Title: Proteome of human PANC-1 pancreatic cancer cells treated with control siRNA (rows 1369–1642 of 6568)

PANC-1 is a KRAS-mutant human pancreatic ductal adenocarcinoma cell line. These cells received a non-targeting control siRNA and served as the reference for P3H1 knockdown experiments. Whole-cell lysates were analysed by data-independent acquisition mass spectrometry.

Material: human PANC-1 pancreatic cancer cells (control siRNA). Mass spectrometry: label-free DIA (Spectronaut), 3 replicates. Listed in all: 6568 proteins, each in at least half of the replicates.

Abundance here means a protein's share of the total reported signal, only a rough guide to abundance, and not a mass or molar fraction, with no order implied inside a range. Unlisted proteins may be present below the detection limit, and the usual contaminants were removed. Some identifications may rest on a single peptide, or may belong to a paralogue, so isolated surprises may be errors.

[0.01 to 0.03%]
- Very long-chain specific acyl-CoA dehydrogenase, mitochondrial (ACADVL)
- Apoptotic chromatin condensation inducer in the nucleus (ACIN1)
- Fatty acid CoA ligase Acsl3 (ACSL3)
- Adenylosuccinate lyase (ADSL)
- Mitochondrial inner membrane m-AAA protease component AFG3L2 (AFG3L2)
- Acylglycerol kinase, mitochondrial (AGK)
- S-adenosylhomocysteine hydrolase-like protein 1 (AHCYL1)
- Adenylate kinase isoenzyme 6 (AK6)
- Aldehyde dehydrogenase, mitochondrial (ALDH2)
- Serine/threonine-protein phosphatase 6 regulatory ankyrin repeat subunit A (ANKRD28)
- Anillin (ANLN)
- AP-3 complex subunit beta-1 (AP3B1)
- Amyloid beta precursor like protein 2 (APLP2)
- Rho GTPase-activating protein 1 (ARHGAP1)
- Actin-related protein 2/3 complex subunit 5-like protein (ARPC5L)
- Beta-arrestin-1 (ARRB1)
- Atlastin-3 (ATL3)
- Plasma membrane calcium-transporting ATPase 1 (ATP2B1)
- V-type proton ATPase subunit B, brain isoform (ATP6V1B2)
- Large proline-rich protein BAG6 (BAG6)
- Flavin reductase (NADPH) (BLVRB)
- Ribosome biogenesis protein BOP1 (BOP1)
- 3'(2'),5'-bisphosphate nucleotidase 1 (BPNT1)
- Ribosome biogenesis protein BRX1 homolog (BRIX1)
- Mitotic checkpoint serine/threonine-protein kinase BUB1 (BUB1)
- Caspase-7 (CASP7)
- Calpastatin (CAST)
- Cell cycle and apoptosis regulator protein 2 (CCAR2)
- Coiled-coil domain-containing protein 6 (CCDC6)
- CD151 antigen (CD151)
- CD9 antigen (CD9)
- Cell division cycle-associated protein 3 (CDCA3)
- CUB domain-containing protein 1 (CDCP1)
- Cyclin-dependent kinase 2 (CDK2)
- CUGBP Elav-like family member 1 (CELF1)
- Probable cytosolic iron-sulfur protein assembly protein CIAO1 (CIAO1)
- Claudin-4 (CLDN4)
- Methylosome subunit pICln (CLNS1A)
- Putative lipid scramblase CLPTM1 (CLPTM1)
- Clustered mitochondria protein homolog (CLUH)
- Protein canopy homolog 2 (CNPY2)
- Collagen alpha-1(XVIII) chain (COL18A1)
- COP9 signalosome complex subunit 2 (COPS2)
- COP9 signalosome complex subunit 5 (COPS5)
- Cytochrome c oxidase assembly protein COX20, mitochondrial (COX20)
- Cytochrome c oxidase subunit 6B1 (COX6B1)
- Cytochrome c oxidase subunit 7A2, mitochondrial (COX7A2)
- Adapter molecule crk (CRK)
- Cartilage-associated protein (CRTAP)
- Cleavage stimulation factor subunit 1 (CSTF1)
- C-terminal-binding protein 1 (CTBP1)
- Lysosomal protective protein (CTSA)
- CWF19-like protein 1 (CWF19L1)
- Cytochrome c (CYCS)
- DCN1-like protein 1 (DCUN1D1)
- Probable ATP-dependent RNA helicase DDX23 (DDX23)
- Probable ATP-dependent RNA helicase DDX27 (DDX27)
- ATP-dependent RNA helicase DDX42 (DDX42)
- Derlin-1 (DERL1)
- DnaJ homolog subfamily C member 1 (DNAJC1)
- DnaJ homolog subfamily C member 2 (DNAJC2)
- DnaJ homolog subfamily C member 3 (DNAJC3)
- Cytoplasmic dynein 1 intermediate chain 2 (DYNC1I2)
- Dynein light chain 1, cytoplasmic (DYNLL1)
- Eukaryotic initiation factor 4A-II (EIF4A2)
- Very long chain fatty acid elongase 1 (ELOVL1)
- Ribosomal RNA small subunit methyltransferase NEP1 (EMG1)
- Protein enabled homolog (ENAH)
- Endoplasmic reticulum-Golgi intermediate compartment protein 1 (ERGIC1)
- Extended synaptotagmin-2 (ESYT2)
- Exosome complex component 10 (EXOSC10)
- FAS-associated factor 1 (FAF1)
- Ubiquitin-like FUBI-ribosomal protein eS30 fusion protein (FAU)
- F-box only protein 2 (FBXO2)
- Ras GTPase-activating protein-binding protein 2 (G3BP2)
- Growth/differentiation factor 15 (GDF15)
- GRB10-interacting GYF protein 2 (GIGYF2)
- Glia maturation factor beta (GMFB)
- Guanine nucleotide-binding protein G(i) subunit alpha-3 (GNAI3)
- Guanine nucleotide-binding protein-like 3 (GNL3)
- Glutathione S-transferase kappa 1 (GSTK1)
- Histone H2A type 2-C (H2AC20/H2AC18)
- Hydroxyacyl-coenzyme A dehydrogenase, mitochondrial (HADH)
- Histone deacetylase 2 (HDAC2)
- Heme-binding protein 2 (HEBP2)
- Heme oxygenase 2 (HMOX2)
- Very-long-chain 3-oxoacyl-CoA reductase (HSD17B12)
- Putative heat shock protein HSP 90-beta 4 (HSP90AB4P)
- Isocitrate dehydrogenase [NADP], mitochondrial (IDH2)
- Isopentenyl-diphosphate Delta-isomerase 1 (IDI1)
- Interferon-induced protein with tetratricopeptide repeats 3 (IFIT3)
- Cation-independent mannose-6-phosphate receptor (IGF2R)
- Interferon regulatory factor 3 (IRF3)
- Isovaleryl-CoA dehydrogenase, mitochondrial (IVD)
- Tyrosine-protein kinase JAK1 (JAK1)
- Chromosome-associated kinesin KIF4A (KIF4A)
- Kinesin light chain 1 (KLC1)
- Kinesin light chain 2 (KLC2)
- Importin subunit alpha-5 (KPNA1)
- Lysosome-associated membrane glycoprotein 1 (LAMP1)
- Ragulator complex protein LAMTOR1 (LAMTOR1)
- Glutathione S-transferase LANCL1 (LANCL1)
- Leucine-rich repeat-containing protein 47 (LRRC47)
- Protein LSM12 (LSM12)
- Putative RNA-binding protein Luc7-like 1 (LUC7L)
- Protein LZIC (LZIC)
- Protein mago nashi homolog (MAGOH)
- Dual specificity mitogen-activated protein kinase kinase 2 (MAP2K2)
- MARCKS-related protein (MARCKSL1)
- Mitochondrial antiviral-signaling protein (MAVS)
- Muscleblind-like protein 1 (MBNL1)
- NADP-dependent malic enzyme (ME1)
- Methionine aminopeptidase 1 (METAP1)
- Methionine aminopeptidase 2 (METAP2)
- MOB kinase activator 1A (MOB1A)
- 55 kDa erythrocyte membrane protein (MPP1)
- Large ribosomal subunit protein uL24m (MRPL24)
- Small ribosomal subunit protein bS1m (MRPS28)
- Small ribosomal subunit protein uS5m (MRPS5)
- Small ribosomal subunit protein bS6m (MRPS6)
- Cytochrome c oxidase subunit 2 (MT-CO2)
- Mitochondrial carrier homolog 2 (MTCH2)
- Exosome RNA helicase MTR4 (MTREX)
- Myeloid-derived growth factor (MYDGF)
- MYG1 exonuclease (MYG1)
- Unconventional myosin-VI (MYO6)
- N-alpha-acetyltransferase 50 (NAA50)
- N-acetyl-D-glucosamine kinase (NAGK)
- Alpha-soluble NSF attachment protein (NAPA)
- NBAS subunit of NRZ tethering complex (NBAS)
- Nuclear cap-binding protein subunit 1 (NCBP1)
- Nck-associated protein 1 (NCKAP1)
- NADH dehydrogenase [ubiquinone] 1 alpha subcomplex subunit 10, mitochondrial (NDUFA10)
- Cytochrome c oxidase subunit NDUFA4 (NDUFA4)
- NADH dehydrogenase [ubiquinone] 1 alpha subcomplex assembly factor 2 (NDUFAF2)
- NADH dehydrogenase [ubiquinone] 1 beta subcomplex subunit 9 (NDUFB9)
- NADH dehydrogenase [ubiquinone] iron-sulfur protein 3, mitochondrial (NDUFS3)
- Nipped-B-like protein (NIPBL)
- Protein NipSnap homolog 2 (NIPSNAP2)
- NACHT, LRR and PYD domains-containing protein 13 (NLRP13)
- RNA cytosine C(5)-methyltransferase NSUN2 (NSUN2)
- Cytosolic Fe-S cluster assembly factor NUBP2 (NUBP2)
- NudC domain-containing protein 2 (NUDCD2)
- ADP-sugar pyrophosphatase (NUDT5)
- Nuclear pore complex protein Nup107 (NUP107)
- Nuclear pore complex protein Nup205 (NUP205)
- Nucleoporin Nup37 (NUP37)
- Polyadenylate-binding protein 2 (PABPN1)
- RNA polymerase II-associated factor 1 homolog (PAF1)
- Serine/threonine-protein kinase PAK 4 (PAK4)
- Bifunctional 3'-phosphoadenosine 5'-phosphosulfate synthase 1 (PAPSS1)
- Poly(A)-specific ribonuclease PARN (PARN)
- Protein PBDC1 (PBDC1)
- Lymphokine-activated killer T-cell-originated protein kinase (PBK)
- Pterin-4-alpha-carbinolamine dehydratase (PCBD1)
- Prenylcysteine oxidase 1 (PCYOX1)
- Pyruvate dehydrogenase protein X component, mitochondrial (PDHX)
- Sister chromatid cohesion protein PDS5 homolog A (PDS5A)
- Proline-, glutamic acid- and leucine-rich protein 1 (PELP1)
- Pescadillo homolog (PES1)
- Phosphoribosylformylglycinamidine synthase (PFAS)
- PHD finger-like domain-containing protein 5A (PHF5A)
- D-3-phosphoglycerate dehydrogenase (PHGDH)
- Phosphatidylinositol 5-phosphate 4-kinase type-2 alpha (PIP4K2A)
- Phosphatidylinositol transfer protein beta isoform (PITPNB)
- Pyruvate kinase PKLR (PKLR)
- Serine/threonine-protein kinase N2 (PKN2)
- Protein PML (PML)
- Mitochondrial-processing peptidase subunit beta (PMPCB)
- Polyribonucleotide nucleotidyltransferase 1, mitochondrial (PNPT1)
- GDP-fucose protein O-fucosyltransferase 1 (POFUT1)
- Polymerase delta-interacting protein 2 (POLDIP2)
- DNA-directed RNA polymerase II subunit RPB1 (POLR2A)
- Phosphopantothenate--cysteine ligase (PPCS)
- Peptidyl-prolyl cis-trans isomerase F, mitochondrial (PPIF)
- Protein phosphatase 1 regulatory subunit 12A (PPP1R12A)
- cAMP-dependent protein kinase type I-alpha regulatory subunit (PRKAR1A)
- cAMP-dependent protein kinase type II-alpha regulatory subunit (PRKAR2A)
- Protein arginine N-methyltransferase 3 (PRMT3)
- Pre-mRNA-processing factor 40 homolog A (PRPF40A)
- Pre-mRNA-processing factor 6 (PRPF6)
- 26S proteasome non-ATPase regulatory subunit 10 (PSMD10)
- 26S proteasome non-ATPase regulatory subunit 7 (PSMD7)
- 26S proteasome non-ATPase regulatory subunit 8 (PSMD8)
- Paraspeckle component 1 (PSPC1)
- Tyrosine-protein phosphatase non-receptor type 1 (PTPN1)
- Apoptosis-associated speck-like protein containing a CARD (PYCARD)
- Ras-related protein Rab-22A (RAB22A)
- Ras-related protein Rab-35 (RAB35)
- Protein RER1 (RER1)
- Oligoribonuclease, mitochondrial (REXO2)
- RANBP2-like and GRIP domain-containing protein 5/6 (RGPD5)
- E3 ubiquitin-protein ligase RNF114 (RNF114)
- Protein XRP2 (RP2)
- Replication protein A 32 kDa subunit (RPA2)
- RRP12-like protein (RRP12)
- U3 small nucleolar RNA-interacting protein 2 (RRP9)
- Ribosome biogenesis regulatory protein homolog (RRS1)
- Arginine/serine-rich coiled-coil protein 2 (RSRC2)
- Scaffold attachment factor B2 (SAFB2)
- Secretory carrier-associated membrane protein 4 (SCAMP4)
- Protein SEC13 homolog (SEC13)
- Protein transport protein Sec24C (SEC24C)
- Leukocyte elastase inhibitor (SERPINB1)
- Splicing factor 3A subunit 1 (SF3A1)
- Endophilin-A2 (SH3GL1)
- SH3 domain-containing kinase-binding protein 1 (SH3KBP1)
- Neutral amino acid transporter B(0) (SLC1A5)
- Electrogenic aspartate/glutamate antiporter SLC25A12, mitochondrial (SLC25A12)
- Sodium bicarbonate cotransporter 3 (SLC4A7)
- SWI/SNF-related matrix-associated actin-dependent regulator of chromatin subfamily B member 1 (SMARCB1)
- Protein SON (SON)
- Serine palmitoyltransferase 1 (SPTLC1)
- Sorcin (SRI)
- Signal transducer and activator of transcription 3 (STAT3)
- E3 ubiquitin-protein ligase CHIP (STUB1)
- Succinate--CoA ligase [GDP-forming] subunit beta, mitochondrial (SUCLG2)
- Surfeit locus protein 4 (SURF4)
- TATA-binding protein-associated factor 2N (TAF15)
- Transcription elongation regulator 1 (TCERG1)
- THO complex subunit 2 (THOC2)
- Mitochondrial import inner membrane translocase subunit Tim23 (TIMM23)
- Thymidine kinase, cytosolic (TK1)
- Transmembrane 9 superfamily member 3 (TM9SF3)
- Transmembrane emp24 domain-containing protein 2 (TMED2)
- Transmembrane emp24 domain-containing protein 4 (TMED4)
- Transmembrane emp24 domain-containing protein 7 (TMED7)
- Toll-interacting protein (TOLLIP)
- Mitochondrial import receptor subunit TOM40 homolog (TOMM40)
- Tumor protein D52 (TPD52)
- Tripeptidyl-peptidase 2 (TPP2)
- Cdc42-interacting protein 4 (TRIP10)
- Pachytene checkpoint protein 2 homolog (TRIP13)
- Multifunctional methyltransferase subunit TRM112-like protein (TRMT112)
- Pre-rRNA-processing protein TSR1 homolog (TSR1)
- Tetratricopeptide repeat protein 4 (TTC4)
- Titin (TTN)
- Thioredoxin-like protein 1 (TXNL1)
- Thymidylate synthase (TYMS)
- NEDD8-activating enzyme E1 catalytic subunit (UBA3)
- Ubiquitin-like modifier-activating enzyme 5 (UBA5)
- Ubiquitin-associated protein 2-like (UBAP2L)
- Ubiquitin-conjugating enzyme E2 K (UBE2K)
- Ubiquitin domain-containing protein UBFD1 (UBFD1)
- Ubiquitin carboxyl-terminal hydrolase isozyme L3 (UCHL3)
- General vesicular transport factor p115 (USO1)
- UV radiation resistance-associated gene protein (UVRAG)
- Vesicle-associated membrane protein 2 (VAMP2)
- Vesicle-associated membrane protein 3 (VAMP3)
- Vasodilator-stimulated phosphoprotein (VASP)
- Vacuolar protein sorting-associated protein 18 homolog (VPS18)
- Vacuolar protein sorting-associated protein 29 (VPS29)
- Actin nucleation-promoting factor WASL (WASL)
- Xaa-Pro aminopeptidase 1 (XPNPEP1)
- Synaptobrevin homolog YKT6 (YKT6)
- Zinc finger CCCH domain-containing protein 7A (ZC3H7A)
- Zinc finger CCCH-type antiviral protein 1 (ZC3HAV1)
- Zinc finger RNA-binding protein (ZFR)
- Protein ZNRD2 (ZNRD2)
- Zinc finger Ran-binding domain-containing protein 2 (ZRANB2)

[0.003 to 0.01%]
- Complex I assembly factor ACAD9, mitochondrial (ACAD9)
- Coiled-coil domain-containing protein 124 (CCDC124)
- Peptidyl-prolyl cis-trans isomerase FKBP9 (FKBP9)
- Fibronectin (FN1)
- PDZ domain-containing protein GIPC1 (GIPC1)
- Beta-hexosaminidase subunit alpha (HEXA)
- Integrin alpha-6 (ITGA6)
- N-alpha-acetyltransferase 10 (NAA10)
- Nuclear RNA export factor 1 (NXF1)
- Phosphatidylinositol 5-phosphate 4-kinase type-2 gamma (PIP4K2C)
- Peroxiredoxin-2 (PRDX2)
- Pseudouridylate synthase 1 homolog (PUS1)
- Protein transport protein Sec23B (SEC23B)
- YTH domain-containing family protein 2 (YTHDF2)